Gallus gallus A2ML4 (Uncharacterized protein) [F1NK40]

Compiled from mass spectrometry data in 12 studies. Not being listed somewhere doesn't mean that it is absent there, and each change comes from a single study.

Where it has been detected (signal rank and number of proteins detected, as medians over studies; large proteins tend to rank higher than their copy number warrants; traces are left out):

- blood plasma; #14 of 410 (2 studies, 11 to 16)
- blood serum; #9 of 29 (1 study)
- egg yolk; #38 of 58 (1 study)
- breast muscle; #210 of 840 (2 studies, 68 to 350)
- bursa of Fabricius (Gallus gallus with Reticuloendotheliosis virus); #570 of 5600 (1 study)
- liver; #930 of 5300 (1 study)
- DT40 cells; #3200 of 6100 (1 study)

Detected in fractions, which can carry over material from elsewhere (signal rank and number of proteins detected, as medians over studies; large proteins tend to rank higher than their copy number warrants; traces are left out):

- egg yolk, extracellular vesicles; #12 of 290 (2 studies, 10 to 13)
- pectoralis major muscle, sarcoplasmic reticulum; #460 of 1700 (1 study)

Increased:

- blood plasma of broiler chickens | severe necrotic enteritis vs control | 1.7x (n=9)